## RNASEH2C Ribonuclease H2 subunit C in Bos taurus [Q2M2U4]

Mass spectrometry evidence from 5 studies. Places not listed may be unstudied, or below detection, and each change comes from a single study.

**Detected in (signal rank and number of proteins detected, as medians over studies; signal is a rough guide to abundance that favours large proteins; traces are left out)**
* myoblasts [no. 840 of 4800 (1 study)]
* granulosa cells [no. 1800 of 4100 (1 study)]
* submandibular gland [no. 1600 of 3100 (1 study)]
* MDBK cells (Bos taurus with Caprine alphaherpesvirus 1) [no. 1600 of 3100 (1 study)]
* MDBK cells [no. 1700 of 3100 (1 study)]

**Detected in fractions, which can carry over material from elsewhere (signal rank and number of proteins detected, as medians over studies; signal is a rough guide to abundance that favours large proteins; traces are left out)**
* endometrium, decellularized extracellular matrix [no. 470 of 1900 (1 study)]
* oviduct, decellularized extracellular matrix [no. 700 of 2500 (1 study)]

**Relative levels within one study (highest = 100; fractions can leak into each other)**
* endometrium decellularized extracellular matrix 100, oviduct decellularized extracellular matrix 59, ovarian cortex decellularized extracellular matrix 47, ovarian medulla decellularized extracellular matrix 33

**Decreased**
* conventional differentiation medium vs undifferentiated myoblasts in myoblast medium, in primary bovine myoblast lines derived from skeletal muscle and expanded in culture: 2x (n=2)